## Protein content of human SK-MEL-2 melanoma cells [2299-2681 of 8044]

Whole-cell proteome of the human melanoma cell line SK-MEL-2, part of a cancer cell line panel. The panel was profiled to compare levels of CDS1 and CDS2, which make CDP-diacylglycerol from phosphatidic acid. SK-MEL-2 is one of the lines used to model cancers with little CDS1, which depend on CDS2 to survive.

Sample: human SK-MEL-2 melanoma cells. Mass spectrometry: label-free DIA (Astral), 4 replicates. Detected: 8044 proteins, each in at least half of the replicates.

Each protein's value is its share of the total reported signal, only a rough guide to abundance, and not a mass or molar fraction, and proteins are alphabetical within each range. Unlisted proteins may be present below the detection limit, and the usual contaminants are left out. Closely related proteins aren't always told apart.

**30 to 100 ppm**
Alanine--tRNA ligase, mitochondrial (AARS2); Golgi resident protein GCP60 (ACBD3); Adrenocortical dysplasia protein homolog (ACD); Acyl-coenzyme A thioesterase 1 (ACOT1); Acyl-coenzyme A thioesterase 2, mitochondrial (ACOT2/ACOT1); Tartrate-resistant acid phosphatase type 5 (ACP5); Long-chain-fatty-acid--CoA ligase 1 (ACSL1); Actin-related protein 10 (ACTR10); Acireductone dioxygenase (ADI1); 2-aminoethanethiol dioxygenase (ADO); Afadin (AFDN); Type-1 angiotensin II receptor-associated protein (AGTRAP); GTP:AMP phosphotransferase AK3, mitochondrial (AK3); A-kinase anchor protein 12 (AKAP12); A-kinase anchor protein 9 (AKAP9); 1,5-anhydro-D-fructose reductase (AKR1E2); Methylmalonate-semialdehyde/malonate-semialdehyde dehydrogenase [acylating], mitochondrial (ALDH6A1); Anaphase-promoting complex subunit 7 (ANAPC7).
Ankyrin repeat and SAM domain-containing protein 1A (ANKS1A); AP-3 complex subunit beta-1 (AP3B1); AP-3 complex subunit sigma-1 (AP3S1); Apolipoprotein L2 (APOL2); ADP-ribosylation factor GTPase-activating protein 2 (ARFGAP2); Brefeldin A-inhibited guanine nucleotide-exchange protein 2 (ARFGEF2); Rho GTPase-activating protein 17 (ARHGAP17); Armadillo repeat-containing X-linked protein 3 (ARMCX3); Actin-related protein 2/3 complex subunit 1A (ARPC1A); Plasma membrane calcium-transporting ATPase 1 (ATP2B1); ATP synthase F(0) complex subunit k, mitochondrial (ATP5MK); Renin receptor (ATP6AP2); Ataxin-10 (ATXN10); Ataxin-2 (ATXN2); Galactosylgalactosylxylosylprotein 3-beta-glucuronosyltransferase 3 (B3GAT3); BAG family molecular chaperone regulator 2 (BAG2); Apoptosis regulator BAX (BAX); Branched-chain-amino-acid aminotransferase, mitochondrial (BCAT2).
BET1 homolog (BET1); BH3-interacting domain death agonist (BID); RecQ-like DNA helicase BLM (BLM); BRO1 domain-containing protein BROX (BROX); UPF0696 protein C11orf68 (C11orf68); UPF0488 protein C8orf33 (C8orf33); Chromobox protein homolog 6 (CBX6); Coiled-coil and C2 domain-containing protein 1A (CC2D1A); Coiled-coil domain-containing protein 137 (CCDC137); Cyclin-dependent kinase 6 (CDK6); Cyclin-dependent kinase 7 (CDK7); Cyclin-dependent kinase 9 (CDK9); Craniofacial development protein 1 (CFDP1); Cyclic GMP-AMP synthase (CGAS); Chromatin assembly factor 1 subunit B (CHAF1B); Chromodomain-helicase-DNA-binding protein 1 (CHD1); Cytosolic iron-sulfur assembly component 2A (CIAO2A); Protein CIP2A (CIP2A).
Cyclin-dependent kinases regulatory subunit 2 (CKS2); CAP-Gly domain-containing linker protein 1 (CLIP1); Mitochondrial disaggregase (CLPB); ATP-dependent Clp protease proteolytic subunit, mitochondrial (CLPP); Clathrin light chain B (CLTB); Protein CMSS1 (CMSS1); Cap-specific mRNA (nucleoside-2'-O-)-methyltransferase 1 (CMTR1); CCR4-NOT transcription complex subunit 10 (CNOT10); Contactin-associated protein-like 4 (CNTNAP4); Conserved oligomeric Golgi complex subunit 5 (COG5); COP9 signalosome complex subunit 7b (COPS7B); Cytochrome c oxidase subunit 7A2, mitochondrial (COX7A2); Cleavage and polyadenylation specificity factor subunit 1 (CPSF1); Probable serine carboxypeptidase CPVL (CPVL); Cysteine-rich PDZ-binding protein (CRIPT); Crooked neck-like protein 1 (CRNKL1); Casein kinase I isoform delta (CSNK1D/CSNK1E); Cleavage stimulation factor subunit 2 tau variant (CSTF2T).
Cystathionine gamma-lyase (CTH); Spliceosome-associated protein CWC15 homolog (CWC15); Pre-mRNA-splicing factor CWC22 homolog (CWC22); Lariat debranching enzyme (DBR1); Deoxycytidine kinase (DCK); Deoxycytidylate deaminase (DCTD); dCTP pyrophosphatase 1 (DCTPP1); Dihydrofolate reductase (DHFR); 2-oxoadipate dehydrogenase complex component E1 (DHTKD1); Pre-mRNA-splicing factor ATP-dependent RNA helicase DHX16 (DHX16); Probable ATP-dependent RNA helicase DHX37 (DHX37); Pre-mRNA-splicing factor ATP-dependent RNA helicase PRP16 (DHX38); Disks large homolog 1 (DLG1); DnaJ homolog subfamily A member 3, mitochondrial (DNAJA3); DnaJ homolog subfamily C member 1 (DNAJC1); DnaJ homolog subfamily C member 2 (DNAJC2); DnaJ homolog subfamily C member 5 (DNAJC5); D-aminoacyl-tRNA deacylase 1 (DTD1).
tRNA-dihydrouridine(47) synthase [NAD(P)(+)]-like (DUS3L); Nondiscriminating glutamyl-tRNA synthetase EARS2, mitochondrial (EARS2); Enoyl-CoA delta isomerase 2 (ECI2); Zinc phosphodiesterase ELAC protein 2 (ELAC2); ER membrane protein complex subunit 1 (EMC1); ER membrane protein complex subunit 2 (EMC2); GTPase Era, mitochondrial (ERAL1); Endoplasmic reticulum metallopeptidase 1 (ERMP1); Extended synaptotagmin-2 (ESYT2); Exosome complex component CSL4 (EXOSC1); Protein NOXP20 (FAM114A1); Protein FAM162A (FAM162A); Protein FAM32A (FAM32A); Fatty acyl-CoA reductase 1 (FAR1); FAST kinase domain-containing protein 2, mitochondrial (FASTKD2); FAST kinase domain-containing protein 5, mitochondrial (FASTKD5); rRNA-processing protein FCF1 homolog (FCF1); Squalene synthase (FDFT1).
NADPH:adrenodoxin oxidoreductase, mitochondrial (FDXR); Pre-mRNA 3'-end-processing factor FIP1 (FIP1L1); Peptidyl-prolyl cis-trans isomerase FKBP9 (FKBP9); Protein FRG1 (FRG1); Fascin (FSCN1); Alpha-ketoglutarate-dependent dioxygenase FTO (FTO); Plasma alpha-L-fucosidase (FUCA2); RNA-binding protein FXR2 (FXR2); Glutamine amidotransferase-like class 1 domain-containing protein 1 (GATD1); Golgi-specific brefeldin A-resistance guanine nucleotide exchange factor 1 (GBF1); Golgi to ER traffic protein 4 homolog (GET4); Alpha-galactosidase A (GLA); Guanine nucleotide-binding protein subunit alpha-11 (GNA11); Guanine nucleotide-binding protein subunit alpha-13 (GNA13); Bifunctional UDP-N-acetylglucosamine 2-epimerase/N-acetylmannosamine kinase (GNE); Guanine nucleotide-binding protein-like 1 (GNL1); Glucosamine 6-phosphate N-acetyltransferase (GNPNAT1); Golgin subfamily A member 5 (GOLGA5).
Golgin subfamily B member 1 (GOLGB1); Vesicle transport protein GOT1B (GOLT1B); Gephyrin (GPHN); Retinoic acid-induced protein 3 (GPRC5A); Probable glutathione peroxidase 8 (GPX8); Glycogen synthase kinase-3 alpha (GSK3A); Glycogen synthase kinase-3 beta (GSK3B); Transcription initiation factor IIB (GTF2B); General transcription factor IIE subunit 1 (GTF2E1); General transcription factor 3C polypeptide 4 (GTF3C4); General transcription factor 3C polypeptide 5 (GTF3C5); Histone H2B type 1-A (H2BC1/H2BK1/H2BC26/…); Helicase-like transcription factor (HLTF); Porphobilinogen deaminase (HMBS); Heterochromatin protein 1-binding protein 3 (HP1BP3); Histone PARylation factor 1 (HPF1); HCLS1-binding protein 3 (HS1BP3); Heparan sulfate 2-O-sulfotransferase 1 (HS2ST1).
Inactive hydroxysteroid dehydrogenase-like protein 1 (HSDL1); Heat shock 70 kDa protein 4L (HSPA4L); Insulin-degrading enzyme (IDE); Isocitrate dehydrogenase [NAD] subunit gamma, mitochondrial (IDH3G); Immunoglobulin-binding protein 1 (IGBP1); Inhibitor of nuclear factor kappa-B kinase-interacting protein (IKBIP); U3 small nucleolar ribonucleoprotein protein IMP3 (IMP3); U3 small nucleolar ribonucleoprotein protein IMP4 (IMP4); Interferon regulatory factor 2-binding protein 1 (IRF2BP1); Interferon regulatory factor 3 (IRF3); Ubiquitin-like protein ISG15 (ISG15); Integrin alpha-3 (ITGA3); Inositol 1,4,5-trisphosphate-gated calcium channel ITPR3 (ITPR3); Protein IWS1 homolog (IWS1); Kinesin-like protein KIF11 (KIF11); Kinesin-like protein KIF13B (KIF13B); Kinesin-like protein KIF2C (KIF2C); Kinesin light chain 2 (KLC2).
Importin subunit alpha-5 (KPNA1); Importin subunit alpha-7 (KPNA6); L-2-hydroxyglutarate dehydrogenase, mitochondrial (L2HGDH); Ragulator complex protein LAMTOR3 (LAMTOR3); La-related protein 4B (LARP4B); La-related protein 7 (LARP7); Protein lin-7 homolog A (LIN7A/LIN7C); Leucine-rich repeat-containing protein 40 (LRRC40); U6 snRNA-associated Sm-like protein LSm1 (LSM1); Luc7-like protein 3 (LUC7L3); Leucine zipper transcription factor-like protein 1 (LZTFL1); Microtubule-actin cross-linking factor 1, isoforms 1/2/3/4/5 (MACF1); Core histone macro-H2A.2 (MACROH2A2); Melanoma-associated antigen 10 (MAGEA10); Mitogen-activated protein kinase 3 (MAPK3); E3 ubiquitin-protein ligase MARCHF5 (MARCHF5); Mitochondrial antiviral-signaling protein (MAVS); Membrane-bound glycerophospholipid O-acyltransferase 1 (MBOAT1).
Methylcrotonoyl-CoA carboxylase subunit alpha, mitochondrial (MCCC1); Mitochondrial calcium uniporter regulator 1 (MCUR1); Mediator of RNA polymerase II transcription subunit 6 (MED6); eEF1A lysine and N-terminal methyltransferase (METTL13); Protein MIX23 (MIX23); Melanoma antigen recognized by T-cells 1 (MLANA); Methylmalonyl-CoA mutase, mitochondrial (MMUT); CDK-activating kinase assembly factor MAT1 (MNAT1); Mortality factor 4-like protein 2 (MORF4L2); Mitochondrial pyruvate carrier 1 (MPC1); Large ribosomal subunit protein uL10m (MRPL10); Large ribosomal subunit protein uL14m (MRPL14); Large ribosomal subunit protein bL17m (MRPL17); Large ribosomal subunit protein uL23m (MRPL23); Large ribosomal subunit protein uL3m (MRPL3); Large ribosomal subunit protein mL38 (MRPL38); Large ribosomal subunit protein mL41 (MRPL41); Large ribosomal subunit protein mL45 (MRPL45).
Large ribosomal subunit protein mL48 (MRPL48); Large ribosomal subunit protein mL49 (MRPL49); Large ribosomal subunit protein mL53 (MRPL53); Small ribosomal subunit protein uS15m (MRPS15); Small ribosomal subunit protein uS17m (MRPS17); Small ribosomal subunit protein uS5m (MRPS5); NADH-ubiquinone oxidoreductase chain 2 (MT-ND2); Poly(A) RNA polymerase, mitochondrial (MTPAP); Major vault protein (MVP); E3 ubiquitin-protein ligase MYCBP2 (MYCBP2); Unconventional myosin-XVIIIa (MYO18A); Putative nascent polypeptide-associated complex subunit alpha-like protein (NACA4P); ATP-dependent (S)-NAD(P)H-hydrate dehydratase (NAXD); Neutral cholesterol ester hydrolase 1 (NCEH1); Protein NDRG3 (NDRG3); NADH-ubiquinone oxidoreductase 75 kDa subunit, mitochondrial (NDUFS1); NADH dehydrogenase [ubiquinone] iron-sulfur protein 4, mitochondrial (NDUFS4); Serine/threonine-protein kinase Nek9 (NEK9).
Negative elongation factor C/D (NELFCD); Nuclear factor NF-kappa-B p105 subunit (NFKB1); Peptide-N(4)-(N-acetyl-beta-glucosaminyl)asparagine amidase (NGLY1); NHL repeat-containing protein 2 (NHLRC2); NIF3-like protein 1 (NIF3L1); Notchless protein homolog 1 (NLE1); NACHT, LRR and PYD domains-containing protein 2 (NLRP2); Nucleoside diphosphate kinase homolog 7 (NME7); Sterol-4-alpha-carboxylate 3-dehydrogenase, decarboxylating (NSDHL); 5-cytosine rRNA methyltransferase NSUN4 (NSUN4); Cytosolic 5'-nucleotidase 3A (NT5C3A); Cytosolic Fe-S cluster assembly factor NUBP2 (NUBP2); FMR1-interacting protein NUFIP2 (NUFIP2); Nuclear pore complex protein Nup160 (NUP160); Nucleoporin p58/p45 (NUP58); Nuclear pore glycoprotein p62 (NUP62); Nuclear pore complex protein Nup85 (NUP85); Nuclear pore complex protein Nup88 (NUP88).
Nuclear RNA export factor 1 (NXF1); 2-oxoglutarate dehydrogenase complex component E1 (OGDH); Origin recognition complex subunit 3 (ORC3); Oxysterol-binding protein 1 (OSBP); Oxysterol-binding protein-related protein 11 (OSBPL11); tRNA N6-adenosine threonylcarbamoyltransferase (OSGEP); Deubiquitinase OTUD6B (OTUD6B); Succinyl-CoA:3-ketoacid coenzyme A transferase 1, mitochondrial (OXCT1); Proteasomal ATPase-associated factor 1 (PAAF1); Platelet-activating factor acetylhydrolase IB subunit alpha2 (PAFAH1B2); Polyadenylate-binding protein-interacting protein 1 (PAIP1); Pericentriolar material 1 protein (PCM1); Programmed cell death protein 4 (PDCD4); Pyruvate dehydrogenase protein X component, mitochondrial (PDHX); PDZ and LIM domain protein 3 (PDLIM3); PDZ and LIM domain protein 7 (PDLIM7); Peroxisomal membrane protein PEX14 (PEX14); Peroxisomal biogenesis factor 3 (PEX3).
Glycerol-3-phosphate phosphatase (PGP); Phosphatidylinositol 4-kinase type 2-alpha (PI4K2A); Peptidyl-prolyl cis-trans isomerase NIMA-interacting 4 (PIN4); PITH domain-containing protein 1 (PITHD1); Pleckstrin homology domain-containing family A member 5 (PLEKHA5); Pleckstrin homology domain-containing family F member 2 (PLEKHF2); Pleckstrin homology domain-containing family O member 2 (PLEKHO2); Plasminogen receptor (KT) (PLGRKT); DNA polymerase beta (POLB); DNA-directed RNA polymerases I and III subunit RPAC2 (POLR1D); DNA-directed RNA polymerases I, II, and III subunit RPABC2 (POLR2F); Ribonucleases P/MRP protein subunit POP1 (POP1); Liprin-beta-1 (PPFIBP1); Peptidyl-prolyl cis-trans isomerase E (PPIE); Protein phosphatase 1A (PPM1A); Serine/threonine-protein phosphatase 1 regulatory subunit 10 (PPP1R10); Protein phosphatase inhibitor 2 (PPP1R2/PPP1R2B); Nuclear inhibitor of protein phosphatase 1 (PPP1R8).
Serine/threonine-protein phosphatase 6 regulatory subunit 1 (PPP6R1); Melanoma antigen preferentially expressed in tumors (PRAME); Guanine nucleotide-exchange factor SEC12 (PREB); Major prion protein (PRNP); Protein PRRC2A (PRRC2A); Protein PRRC2C (PRRC2C); PSME3-interacting protein (PSME3IP1); Proteasome activator complex subunit 4 (PSME4); Small ribosomal subunit protein mS39 (PTCD3); N-acetyltaurine hydrolase (PTER); Prostaglandin reductase 3 (PTGR3); Poliovirus receptor (PVR); Pyrroline-5-carboxylate reductase 1, mitochondrial (PYCR1); Ras-related protein Rab-1B (RAB1B/RAB1C); Ras-related protein Rab-22A (RAB22A); Geranylgeranyl transferase type-2 subunit alpha (RABGGTA); Rac GTPase-activating protein 1 (RACGAP1); Double-strand-break repair protein rad21 homolog (RAD21).
RNA-binding protein 10 (RBM10); RNA-binding protein 4 (RBM4); RNA-binding motif protein, Y chromosome, family 1 member B (RBMY1B); REST corepressor 3 (RCOR3); Transcription factor p65 (RELA); RalBP1-associated Eps domain-containing protein 1 (REPS1); All-trans-retinol 13,14-reductase (RETSAT); RNA exonuclease 4 (REXO4); Regulator of G-protein signaling 10 (RGS10); Mitochondrial Rho GTPase 2 (RHOT2); Chaperone Ric-8A (RIC8A); Ribosomal oxygenase 1 (RIOX1); Ribosomal oxygenase 2 (RIOX2); Regulator of microtubule dynamics protein 3 (RMDN3); E3 ubiquitin-protein ligase RING2 (RNF2); E3 ubiquitin-protein ligase BRE1B (RNF40); Ribosome production factor 1 (RPF1); Ubiquitin-ribosomal protein eS31 fusion protein (RPS27A).
Small ribosomal subunit protein eS4, Y isoform 1 (RPS4Y1); Ras-related GTP-binding protein C (RRAGC/RRAGD); RRP15-like protein (RRP15); Retinoid-inducible serine carboxypeptidase (SCPEP1); Protein scribble homolog (SCRIB); Protein transport protein Sec24B (SEC24B); Nucleoporin SEH1 (SEH1L); Septin-8 (SEPTIN8); Glia-derived nexin (SERPINE2); Endophilin-B1 (SH3GLB1); Endophilin-B2 (SH3GLB2); Superkiller complex protein 2 (SKIC2); Mitochondrial glutamate carrier 1 (SLC25A22); High affinity copper uptake protein 1 (SLC31A1); Adenosine 3'-phospho 5'-phosphosulfate transporter 1 (SLC35B2); Sodium bicarbonate cotransporter 3 (SLC4A7); Slit homolog 1 protein (SLIT1); STE20-like serine/threonine-protein kinase (SLK).
SWI/SNF-related matrix-associated actin-dependent regulator of chromatin subfamily A member 4 (SMARCA4); Survival of motor neuron-related-splicing factor 30 (SMNDC1); Protein-lysine N-trimethyltransferase SMYD5 (SMYD5); Small nuclear ribonucleoprotein F (SNRPF); Sorting nexin-18 (SNX18); 28S rRNA (uridine-N(3))-methyltransferase (SPOUT1); Serine palmitoyltransferase 1 (SPTLC1); S1 RNA-binding domain-containing protein 1 (SRBD1); Polyprenal reductase (SRD5A3); SLIT-ROBO Rho GTPase-activating protein 2 (SRGAP2); RNA polymerase II subunit A C-terminal domain phosphatase SSU72 (SSU72); Signal transducing adapter molecule 1 (STAM); STAM-binding protein (STAMBP); Serine/threonine-protein kinase 24 (STK24); Serine/threonine-protein kinase 4 (STK4); Syntaxin-binding protein 2 (STXBP2); SURP and G-patch domain-containing protein 2 (SUGP2); Supervillin (SVIL).
Synaptophysin-like protein 1 (SYPL1); Tapasin (TAPBP); Deoxyribonuclease TATDN1 (TATDN1); TBC1 domain family member 5 (TBC1D5); Telomere length regulation protein TEL2 homolog (TELO2); Testin (TES); THO complex subunit 6 (THOC6); tRNA (guanine(6)-N(2))-methyltransferase THUMP3 (THUMPD3); Thymocyte nuclear protein 1 (THYN1); Thymidine kinase, cytosolic (TK1); Transmembrane emp24 domain-containing protein 5 (TMED5); Transmembrane protein 87A (TMEM87A); Transformer-2 protein homolog alpha (TRA2A); tRNA (guanine(26)-N(2))-dimethyltransferase (TRMT1); Tumor susceptibility gene 101 protein (TSG101); Tubulin alpha chain-like 3 (TUBAL3); Tubulin gamma-1 chain (TUBG1/TUBG2); Ubiquitin-associated protein 2 (UBAP2).
(E3-independent) E2 ubiquitin-conjugating enzyme (UBE2O); Ubiquitin-protein ligase E3A (UBE3A); Ubiquitin-like protein 4A (UBL4A); Cytochrome b-c1 complex subunit 9 (UQCR10); Ubiquitin carboxyl-terminal hydrolase 11 (USP11); Ubiquitin carboxyl-terminal hydrolase 15 (USP15); U3 small nucleolar RNA-associated protein 14 homolog A (UTP14A); Utrophin (UTRN); Vacuolar ATPase assembly protein VMA12 (VMA12); Vacuolar protein sorting-associated protein 45 (VPS45); WD repeat-containing protein 26 (WDR26); WD repeat domain phosphoinositide-interacting protein 3 (WDR45B); WD repeat-containing protein 74 (WDR74); WD repeat-containing protein 81 (WDR81); Xaa-Pro aminopeptidase 3 (XPNPEP3); ATP-dependent zinc metalloprotease YME1L1 (YME1L1); YTH domain-containing family protein 3 (YTHDF3); Zinc finger CCCH domain-containing protein 11A (ZC3H11A).
Zinc finger CCCH domain-containing protein 7A (ZC3H7A); Zinc finger FYVE domain-containing protein 16 (ZFYVE16); DBIRD complex subunit ZNF326 (ZNF326); U2 small nuclear ribonucleoprotein auxiliary factor 35 kDa subunit-related protein 2 (ZRSR2); Centromere/kinetochore protein zw10 homolog (ZW10).